== Protein YIPF (VIT_14s0128g00380) in Vitis vinifera ==

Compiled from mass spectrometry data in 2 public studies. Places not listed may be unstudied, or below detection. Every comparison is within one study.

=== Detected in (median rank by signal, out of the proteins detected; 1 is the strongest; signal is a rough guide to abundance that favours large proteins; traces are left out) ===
berry mesocarp  #680 of 1400 (1 study)
leaf petiole (Vitis vinifera with Grapevine red blotch virus)  #2000 of 4000 (1 study)
leaf petiole  #2100 of 3900 (1 study)
young leaf (Vitis vinifera with Grapevine red blotch virus)  #1700 of 2400 (1 study)
young leaf  #1700 of 2400 (1 study)

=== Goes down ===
berry mesocarp of Niagara Rosada grapevine; post-veraison vs pre-veraison: 1.5-fold (n=3)